# MYH9 Myosin heavy chain 9 in Oryctolagus cuniculus [G1SL68]

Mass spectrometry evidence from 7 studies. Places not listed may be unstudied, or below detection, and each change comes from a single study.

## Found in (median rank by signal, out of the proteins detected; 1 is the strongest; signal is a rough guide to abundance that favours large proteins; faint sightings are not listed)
• heart left ventricle [no. 33 of 4300 (1 study)]
• liver [no. 190 of 800 (3 studies, 170 to 780)]
• liver (Oryctolagus cuniculus with Rabbit haemorrhagic disease virus) [no. 280 of 1200 (1 study)]

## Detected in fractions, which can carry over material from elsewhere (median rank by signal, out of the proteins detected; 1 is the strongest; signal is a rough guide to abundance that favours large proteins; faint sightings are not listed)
• sperm, membranes [no. 160 of 680 (1 study)]
• brain, extracellular vesicles [no. 380 of 1600 (1 study)]

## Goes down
• serum of New Zealand rabbits depleted of albumin and IgG | 6 weeks after Schistosoma japonicum infection vs before infection | 4.1-fold (n=3, technical repeats)